arpc3 – Actin-related protein 2/3 complex subunit 3, Xenopus tropicalis

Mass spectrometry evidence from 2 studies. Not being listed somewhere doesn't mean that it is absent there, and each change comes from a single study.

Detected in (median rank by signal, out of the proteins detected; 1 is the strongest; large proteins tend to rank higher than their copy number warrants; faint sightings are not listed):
* back skin; rank 590 of 2100 (1 study)
* toe tip; rank 700 of 2300 (1 study)
* toe tip with claw; rank 780 of 2100 (1 study)
* embryo; rank 850 of 1900 (1 study)